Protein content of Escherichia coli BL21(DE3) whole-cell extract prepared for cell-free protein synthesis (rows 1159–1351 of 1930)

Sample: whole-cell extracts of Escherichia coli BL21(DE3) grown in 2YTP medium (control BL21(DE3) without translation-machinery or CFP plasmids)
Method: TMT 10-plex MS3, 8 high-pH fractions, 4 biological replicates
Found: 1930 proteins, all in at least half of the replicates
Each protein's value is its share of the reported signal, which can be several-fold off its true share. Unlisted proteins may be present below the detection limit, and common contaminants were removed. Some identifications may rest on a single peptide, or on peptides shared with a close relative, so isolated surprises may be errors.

msrA (Peptide methionine sulfoxide reductase MsrA) [A0A140NDS7]: 37 ppm; ECBD_0633 (Transcriptional regulator, LysR family) [A0A140N3Y5]: 37 ppm; ung (Uracil-DNA glycosylase) [A0A140N6V7]: 37 ppm; ECBD_4078 (Iron-containing alcohol dehydrogenase) [A0A140SS69]: 37 ppm; ECBD_2485 (Lipoprotein releasing system, transmembrane protein, LolC/E family) [A0A140N864]: 36 ppm; cca (Multifunctional CCA protein) [A0A140N5Y3]: 36 ppm; ECBD_2292 (Dipeptide epimerase) [A0A140NC58]: 36 ppm; ECBD_1108 (RNA polymerase sigma factor) [A0A140N749]: 36 ppm; ECBD_2814 (ABC transporter related) [A0A140NBR9]: 36 ppm; ECBD_2703 (AAA ATPase central domain protein) [A0A140NDX1]: 36 ppm; ppnP (Pyrimidine/purine nucleoside phosphorylase) [A0A140NDE2]: 36 ppm; ECBD_1320 (Phosphohistidine phosphatase, SixA) [A0A140N826]: 36 ppm; garL (5-keto-4-deoxy-D-glucarate aldolase) [A0A140N848]: 36 ppm; ECBD_2483 (Lipoprotein releasing system, transmembrane protein LolE) [A0A140NDA8]: 36 ppm.
hisC (Histidinol-phosphate aminotransferase) [A0A140N8D8]: 36 ppm; tdk (Thymidine kinase) [A0A140NCQ5]: 36 ppm; ECBD_2714 (Cold-shock DNA-binding domain protein) [A0A140NBD4]: 36 ppm; ECBD_3296 (Taurine ABC transporter, periplasmic binding protein) [A0A140NCZ7]: 36 ppm; gph (Phosphoglycolate phosphatase) [A0A140N534]: 36 ppm; trmH (tRNA (guanosine(18)-2'-O)-methyltransferase) [A0A140N4M1]: 36 ppm; ECBD_3667 (5-carboxymethyl-2-hydroxymuconate semialdehyde dehydrogenase) [A0A140NC89]: 35 ppm; ECBD_2529 (Putative anti-sigma-28 factor, FlgM) [A0A140NCW0]: 35 ppm; zipA (Cell division protein ZipA) [A0A140N9Z5]: 35 ppm; lpxB (Lipid-A-disaccharide synthase) [A0A140NAT1]: 35 ppm; mltG (Endolytic murein transglycosylase) [A0A140NAS0]: 35 ppm; ECBD_0348 (Intracellular growth attenuator IgaA) [A0A140N773]: 35 ppm; rnd (Ribonuclease D) [A0A140NAY0]: 34 ppm; fadR (Fatty acid metabolism regulator protein) [A0A140NCM4]: 34 ppm.
ECBD_1732 (YecA family protein) [A0A140N953]: 34 ppm; ECBD_3809 (Uncharacterized protein) [A0A140NEF1]: 34 ppm; ECBD_1423 (Lipopolysaccharide kinase) [A0A140N7T5]: 34 ppm; ECBD_3982 (Alcohol dehydrogenase zinc-binding domain protein) [A0A140NCB1]: 34 ppm; ECBD_3289 (Beta-lactamase) [A0A140NEX6]: 34 ppm; ECBD_1622 (Uncharacterized protein) [A0A140NAC1]: 34 ppm; yqgF (Putative pre-16S rRNA nuclease) [A0A140N800]: 33 ppm; ECBD_2774 (Uncharacterized protein) [A0A140NE37]: 33 ppm; ECBD_0772 (Ornithine decarboxylase) [A0A140N7X9]: 33 ppm; thiM (Hydroxyethylthiazole kinase) [A0A140N8P7]: 33 ppm; cysC (Adenylyl-sulfate kinase) [A0A140N8V9]: 33 ppm; mukF (Chromosome partition protein MukF) [A0A140NDT9]: 33 ppm; ECBD_1018 (Transcriptional regulator, DeoR family) [A0A140N6V9]: 33 ppm; ECBD_2794 (ABC transporter related) [A0A140NBQ0]: 33 ppm.
selO (Protein adenylyltransferase SelO) [A0A140N9F8]: 33 ppm; cmoB (tRNA U34 carboxymethyltransferase) [A0A140N880]: 33 ppm; ECBD_4019 (Transcriptional regulator, IclR family) [A0A140NF03]: 33 ppm; gppA (Guanosine-5'-triphosphate,3'-diphosphate pyrophosphatase) [A0A140NDY4]: 33 ppm; ECBD_4104 (Uncharacterized protein) [A0A140NCN6]: 32 ppm; ECBD_4023 (Malate synthase) [A0A140NCE9]: 32 ppm; ECBD_3349 (LUD_dom domain-containing protein) [A0A140NF36]: 32 ppm; slyA (Transcriptional regulator SlyA) [A0A140NBY1]: 32 ppm; ECBD_2716 (Efflux transporter, RND family, MFP subunit) [A0A140NAT4]: 32 ppm; gloB (Hydroxyacylglutathione hydrolase) [A0A140NBI6]: 32 ppm; ECBD_1552 (Uncharacterized protein) [A0A140N6D6]: 32 ppm; prmA (Ribosomal protein L11 methyltransferase) [A0A140N2X4]: 32 ppm; ispE (4-diphosphocytidyl-2-C-methyl-D-erythritol kinase) [A0A140NCG9]: 32 ppm; wecG (UDP-N-acetyl-D-mannosaminuronic acid transferase) [A0A140NI52]: 32 ppm.
ECBD_4090 (Transcriptional regulator, LacI family) [A0A140NFS3]: 31 ppm; fucU (L-fucose mutarotase) [A0A140N901]: 31 ppm; ECBD_0912 (Aminotransferase class V) [A0A140N8B7]: 31 ppm; ECBD_2247 (Porin Gram-negative type) [A0A140NA14]: 31 ppm; ECBD_1311 (VacJ family lipoprotein) [A0A140N7H1]: 31 ppm; ECBD_1214 (Uncharacterized protein) [A0A140N958]: 31 ppm; ECBD_1620 (Acetyltransferase) [A0A140NAB9]: 31 ppm; ECBD_3098 (Bor family protein) [A0A140NEF0]: 31 ppm; metN (Methionine import ATP-binding protein MetN) [A0A140NFA7]: 30 ppm; ibpB (Small heat shock protein IbpB) [A0A140N3G6]: 30 ppm; spy (Periplasmic chaperone Spy) [C6ECL5]: 30 ppm; ECBD_0868 (PAS modulated sigma54 specific transcriptional regulator, Fis family) [A0A140N695]: 30 ppm; queC (7-cyano-7-deazaguanine synthase) [A0A140NES2]: 30 ppm; ECBD_2625 (Sulfurtransferase) [A0A140N8L2]: 30 ppm.
ECBD_1342 (SNARE associated Golgi protein) [A0A140NA56]: 30 ppm; cdh (CDP-diacylglycerol pyrophosphatase) [A0A140NH83]: 30 ppm; ECBD_2575 (Deferrochelatase/peroxidase) [A0A140N8G7]: 30 ppm; ECBD_0640 (Uncharacterized protein) [A0A140N7J6]: 29 ppm; ECBD_0163 (Alpha amylase catalytic region) [A0A140N6P2]: 29 ppm; ECBD_2280 (Amidohydrolase) [A0A140N9K0]: 29 ppm; syd (Protein Syd) [A0A140N4Q7]: 29 ppm; diaA (DnaA initiator-associating protein DiaA) [A0A140N7G1]: 29 ppm; ECBD_3258 (Alpha amylase catalytic region) [A0A140NCC4]: 29 ppm; garD (Galactarate dehydratase (L-threo-forming)) [A0A140N622]: 29 ppm; pstB (Phosphate import ATP-binding protein PstB) [A0A140NFV1]: 29 ppm; trmL (tRNA (cytidine(34)-2'-O)-methyltransferase) [A0A140N1Z5]: 29 ppm; ECBD_3991 (Diacylglycerol kinase) [A0A140NEY9]: 29 ppm; ECBD_3267 (ROK family protein) [A0A140NAC0]: 29 ppm.
ECBD_3008 (Uncharacterized protein) [A0A140N9N3]: 29 ppm; ECBD_2723 (Thiamine pyrophosphate protein TPP binding domain protein) [A0A140NDZ1]: 29 ppm; ECBD_0672 (FAD-binding 9 siderophore-interacting domain protein) [A0A140N7N6]: 29 ppm; ECBD_1785 (Transcriptional regulator, RpiR family) [A0A140N8T5]: 29 ppm; ECBD_3954 (Sel1 domain protein repeat-containing protein) [A0A140SS62]: 29 ppm; ECBD_1560 (Fructose-bisphosphate aldolase) [A0A140NAH0]: 29 ppm; ECBD_4082 (Methylenetetrahydrofolate reductase) [A0A140NHQ0]: 28 ppm; ECBD_0661 (NADH:flavin oxidoreductase/NADH oxidase) [A0A140N7Z9]: 28 ppm; hisH (Imidazole glycerol phosphate synthase subunit HisH) [A0A140N8L8]: 28 ppm; rnhA (Ribonuclease H) [A0A140NFG0]: 28 ppm; ECBD_0782 (Uncharacterized protein) [A0A140N8B6]: 28 ppm; ECBD_0924 (Carbohydrate kinase FGGY) [A0A140N8C9]: 28 ppm; edd (Phosphogluconate dehydratase) [A0A140NAT6]: 28 ppm; ECBD_1098 (Thioredoxin) [A0A140N739]: 28 ppm.
ECBD_3508 (Signaling modulator of AmpD, AmpE) [A0A140NB06]: 28 ppm; slmA (Nucleoid occlusion factor SlmA) [A0A140N4D3]: 28 ppm; nanR (HTH-type transcriptional repressor NanR) [A0A140N785]: 28 ppm; ECBD_0065 (Uncharacterized protein) [A0A140N4B1]: 27 ppm; ECBD_2349 (Uncharacterized protein) [A0A140NAB2]: 27 ppm; ECBD_2578 (Sodium/proline symporter) [A0A140ND82]: 27 ppm; glpE (Thiosulfate sulfurtransferase GlpE) [A0A140N377]: 27 ppm; ECBD_1399 (Polymyxin resistance protein B) [A0A140N5Z8]: 27 ppm; ECBD_0618 (Glycerate kinase) [A0A140N388]: 27 ppm; bepA (Beta-barrel assembly-enhancing protease) [A0A140N9H1]: 27 ppm; ECBD_1250 (Uncharacterized protein) [A0A140N9X6]: 27 ppm; ECBD_0094 (Lipopolysaccharide heptosyltransferase III) [A0A140N4P2]: 27 ppm; ECBD_2423 (Dihydroxyacetone kinase, L subunit) [A0A140NCI1]: 27 ppm; ECBD_1371 (Transcriptional regulator, LysR family) [A0A140N7V5]: 27 ppm.
ECBD_4132 (Formate dehydrogenase iron-sulfur subunit) [A0A140NHU6]: 26 ppm; htpX (Protease HtpX) [A0A140N742]: 26 ppm; flgI (Flagellar P-ring protein) [A0A140N924]: 26 ppm; ECBD_0274 (Putative receptor) [A0A140N708]: 26 ppm; ECBD_4112 (Histidine kinase) [A0A140NHS9]: 26 ppm; hemA (Glutamyl-tRNA reductase) [A0A140N7Z6]: 26 ppm; glgA (Glycogen synthase) [A0A140N490]: 26 ppm; wecF (TDP-N-acetylfucosamine:lipid II N-acetylfucosaminyltransferase) [A0A140ND16]: 26 ppm; ECBD_1920 (Fructosamine kinase) [A0A140N6M2]: 26 ppm; ECBD_3202 (Glycoprotein/polysaccharide metabolism) [A0A140NAY7]: 26 ppm; ECBD_0140 (Selenocysteine-specific translation elongation factor) [A0A140N210]: 26 ppm; murI (Glutamate racemase) [A0A140SS65]: 25 ppm; ECBD_3876 (Succinate dehydrogenase iron-sulfur subunit) [A0A140NF50]: 25 ppm; ECBD_2806 (Iron (Metal) dependent repressor, DtxR family) [A0A140NBN0]: 25 ppm.
ECBD_0093 (3-deoxy-D-manno-octulosonic acid transferase) [A0A140N2M6]: 25 ppm; djlA (Co-chaperone protein DjlA) [A0A140NFQ1]: 25 ppm; ECBD_0910 (UBA/THIF-type NAD/FAD binding protein) [A0A140N412]: 25 ppm; ECBD_1355 (Uncharacterized protein) [A0A140N727]: 25 ppm; ECBD_2026 (Short-chain dehydrogenase/reductase SDR) [A0A140NBQ5]: 25 ppm; ECBD_0497 (Rod shape-determining protein MreC) [A0A140N2Y3]: 25 ppm; ECBD_0142 (Aldehyde dehydrogenase (NAD(+))) [A0A140N649]: 25 ppm; ECBD_2902 (Uncharacterized protein) [A0A140NDU3]: 25 ppm; ECBD_2204 (Peptidase U32) [A0A140N9X7]: 25 ppm; ECBD_1317 (Uncharacterized protein) [A0A140N9T9]: 25 ppm; leuC (3-isopropylmalate dehydratase large subunit) [A0A140NE69]: 25 ppm; ECBD_1247 (N-acetylmuramoyl-L-alanine amidase) [A0A140N5K1]: 24 ppm; ECBD_0939 (Flavodoxin/nitric oxide synthase) [A0A140N921]: 24 ppm; glgB (1,4-alpha-glucan branching enzyme GlgB) [A0A140N767]: 24 ppm.
ECBD_3286 (Uncharacterized protein) [A0A140NCY3]: 24 ppm; ECBD_3679 (Restriction endonuclease) [A0A140NE32]: 24 ppm; rsfS (Ribosomal silencing factor RsfS) [A0A140NCP8]: 24 ppm; ECBD_0512 (Periplasmic serine protease DegS) [A0A140N3M9]: 24 ppm; rsxG (Ion-translocating oxidoreductase complex subunit G) [A0A140N6X2]: 24 ppm; srkA (Stress response kinase A) [A0A140NG07]: 24 ppm; tatB (Sec-independent protein translocase protein TatB) [A0A140NET7]: 24 ppm; gluQ (Glutamyl-Q tRNA(Asp) synthetase) [A0A140NDI1]: 24 ppm; ECBD_4175 (Protoporphyrinogen oxidase) [A0A140NCV0]: 24 ppm; ECBD_3178 (Potassium efflux system protein) [A0A140NC42]: 24 ppm; metAS (Homoserine O-succinyltransferase) [A0A140NEC9]: 24 ppm; astC (Succinylornithine transaminase) [A0A140N9B6]: 24 ppm; fabR (HTH-type transcriptional repressor FabR) [A0A140NF44]: 24 ppm; ECBD_1919 (Uncharacterized protein) [A0A140N947]: 23 ppm.
ECBD_1837 (Long-chain-fatty-acid--CoA ligase) [A0A140N8F0]: 23 ppm; ECBD_1621 (Uncharacterized protein) [A0A140NAM5]: 23 ppm; ECBD_0872 (Peptidase M23) [A0A140N8K2]: 23 ppm; flgK (Flagellar hook-associated protein 1) [A0A140ND29]: 23 ppm; ECBD_0292 (Glycerophosphoryl diester phosphodiesterase) [A0A140N469]: 23 ppm; ECBD_2099 (Transcriptional regulator, GntR family) [A0A140N937]: 23 ppm; ruvA (Holliday junction ATP-dependent DNA helicase RuvA) [A0A140N889]: 23 ppm; ECBD_4195 (Uncharacterized protein) [A0A140NCW7]: 23 ppm; ECBD_4290 (Flavodoxin/nitric oxide synthase) [A0A140NHR0]: 23 ppm; hda (DnaA regulatory inactivator Hda) [A0A140N6L6]: 23 ppm; ECBD_4199 (Carboxymethylenebutenolidase) [A0A140SS93]: 23 ppm; epmA (Elongation factor P--(R)-beta-lysine ligase) [A0A140SS28]: 23 ppm; ECBD_0195 (Oligopeptide/dipeptide ABC transporter, ATPase subunit) [A0A140N6B0]: 23 ppm; thiL (Thiamine-monophosphate kinase) [A0A140NCY5]: 23 ppm.
ECBD_0007 (Uncharacterized protein) [A0A140N3F4]: 23 ppm, seen in 2 of 4; ECBD_4319 (NADPH-dependent FMN reductase) [A0A140NF56]: 23 ppm; ECBD_2797 (Molybdopterin synthase sulfurylase MoeB) [A0A140N941]: 22 ppm; nth (Endonuclease III) [A0A140NBZ1]: 22 ppm; ECBD_3311 (Transcriptional regulator, IclR family) [A0A140NF20]: 22 ppm; ECBD_2989 (Ubiquinone biosynthesis hydroxylase, UbiH/UbiF/VisC/COQ6 family) [A0A140NEB0]: 22 ppm; ECBD_3203 (Acyl-CoA thioesterase II) [A0A140ND79]: 22 ppm; ECBD_0066 (Integrase family protein) [A0A140N6I3]: 22 ppm; ycjF (UPF0283 membrane protein YcjF) [A0A140N8E4]: 22 ppm; hscB (Co-chaperone protein HscB) [A0A140N7M2]: 22 ppm; ECBD_0948 (MazG family protein) [A0A140N6P4]: 22 ppm; mepA (Penicillin-insensitive murein endopeptidase) [A0A140N7S0]: 22 ppm; ECBD_4236 (Adenylate cyclase) [A0A140ND08]: 22 ppm; ECBD_1316 (Membrane protein involved in aromatic hydrocarbon degradation) [A0A140N9F1]: 22 ppm.
nudJ (Phosphatase NudJ) [A0A140NA57]: 21 ppm; ECBD_0319 (Transcriptional regulator, DeoR family) [A0A140N4Z4]: 21 ppm; ECBD_1512 (FAD-dependent pyridine nucleotide-disulphide oxidoreductase) [A0A140N8L0]: 21 ppm; ECBD_1502 (Amino acid permease-associated region) [A0A140N879]: 21 ppm; ECBD_2726 (NAD-dependent epimerase/dehydratase) [A0A140NAU1]: 21 ppm; glpB (Anaerobic glycerol-3-phosphate dehydrogenase subunit B) [A0A140N9S7]: 21 ppm; ECBD_2242 (DctA-YdbH domain-containing protein) [A0A140NC37]: 21 ppm; ECBD_2400 (DsrE family protein) [A0A140NAH1]: 21 ppm; nanK (N-acetylmannosamine kinase) [A0A140N7V0]: 21 ppm; ECBD_3085 (MscS Mechanosensitive ion channel) [A0A140NEE0]: 21 ppm; ECBD_1074 (Uncharacterized protein) [A0A140N955]: 21 ppm.